erh Enhancer of rudimentary homolog, Danio rerio [Q98874]

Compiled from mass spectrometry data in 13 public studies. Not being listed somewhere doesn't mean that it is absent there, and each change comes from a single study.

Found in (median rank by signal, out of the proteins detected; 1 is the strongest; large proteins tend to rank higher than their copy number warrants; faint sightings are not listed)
* endothelial cells — no. 170 of 2000 (1 study)
* retina — no. 160 of 1300 (1 study)
* brain — no. 130 of 800 (1 study)
* larval trunk — no. 1200 of 5700 (1 study)
* testis — no. 650 of 1100 (1 study)
* embryo — no. 1500 of 5700 (2 studies, 1400 to 1700)
* PAC2 cells — no. 1800 of 6400 (1 study)
* larva — no. 1800 of 6000 (1 study)
* atrium — no. 1700 of 5300 (1 study)
* eye — no. 1300 of 2700 (1 study)
* ventricle — no. 1800 of 5000 (1 study)
* sperm — no. 2000 of 4700 (1 study)
* liver — no. 3000 of 5200 (1 study)